## RMR1, Reduced meiotic recombination protein 1, Saccharomyces cerevisiae [P53060]

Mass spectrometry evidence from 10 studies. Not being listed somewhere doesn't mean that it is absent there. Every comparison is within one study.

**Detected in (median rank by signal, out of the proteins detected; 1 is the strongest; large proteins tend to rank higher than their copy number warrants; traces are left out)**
- cultured cells: #2500 of 3800 (7 studies, 1700 to 3000)

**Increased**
- wild-type Saccharomyces cerevisiae cells grown in SCD medium; tunicamycin (4 h) vs untreated: quantified only in WT tunicamycin 4 h (n=4)
- wild-type Saccharomyces cerevisiae cells grown in SCD medium; rpn4 deletion vs wild type, both untreated: quantified only in rpn4 untreated (n=4)
- wild-type Saccharomyces cerevisiae cells grown in SCD medium; tunicamycin (4 h) vs untreated, in rpn4 deletion cells: 5.2x (n=4)
- diploid SK1 budding yeast cells; 10 h vs 0 h in sporulation medium: 1.7x (n=3)
- Saccharomyces cerevisiae cells; ethanol vs glucose as carbon source, wild type: quantified only in WT ethanol (n=4)

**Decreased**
- Saccharomyces cerevisiae BY4741 yeast cells; spe1 deletion vs wild type, both under 6 h nitrogen starvation: quantified only in wild type (n=4)